Title: SPBC2F12.05c Oxysterol-binding protein homolog C2F12.05c in Schizosaccharomyces pombe

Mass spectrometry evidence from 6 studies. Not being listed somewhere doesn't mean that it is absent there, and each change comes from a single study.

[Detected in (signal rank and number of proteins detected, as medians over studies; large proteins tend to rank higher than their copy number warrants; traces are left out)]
* cultured cells: #960 of 2400 (4 studies, 310 to 1000)

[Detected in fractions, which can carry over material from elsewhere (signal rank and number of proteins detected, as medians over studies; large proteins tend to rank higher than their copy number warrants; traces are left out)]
* cultured cells, culture medium: #810 of 2800 (1 study)

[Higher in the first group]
* fission yeast p41-nmt1:slp1 cells grown in EMM; thiamine (4 h, slp1 repression) vs 0 h: 1.6-fold (n=4)
* fission yeast p41-nmt1:slp1 cells grown in EMM; thiamine (5 h, slp1 repression) vs 0 h: 1.8-fold (n=4)
* fission yeast p41-nmt1:slp1 cells grown in EMM; thiamine (6 h, slp1 repression) vs 0 h: 2-fold (n=4)
* Schizosaccharomyces pombe whole-cell lysates; phosphate-free medium for 4 h vs before starvation: 1.6-fold
* Schizosaccharomyces pombe whole-cell lysates; phosphate-free medium for 8 h vs before starvation: 1.9-fold
* Schizosaccharomyces pombe whole-cell lysates; phosphate-free medium for 12 h vs before starvation: 2-fold
* Schizosaccharomyces pombe whole-cell lysates; phosphate-free medium for 24 h vs before starvation: 1.9-fold